IA-2 (IA-2 protein tyrosine phosphatase, isoform C), Drosophila melanogaster

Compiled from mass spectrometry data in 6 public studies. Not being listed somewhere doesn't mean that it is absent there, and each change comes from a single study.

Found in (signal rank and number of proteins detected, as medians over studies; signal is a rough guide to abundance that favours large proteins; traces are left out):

head — rank 750 of 5300 (3 studies, 570 to 940)
larva — rank 3300 of 5000 (1 study)
prepupa — rank 4100 of 6900 (1 study)

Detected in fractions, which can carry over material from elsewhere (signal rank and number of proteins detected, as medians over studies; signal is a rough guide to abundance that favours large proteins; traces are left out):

brain, mitochondria — rank 280 of 2000 (1 study)

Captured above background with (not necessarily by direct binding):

streptavidin pull-downs of biotinylated proteins from flies with pan-neuronal expression of TurboID-Rab2 | active TurboID-Rab2 Q65L vs inactive TurboID-Rab2 S20N | 9.7x (n=4)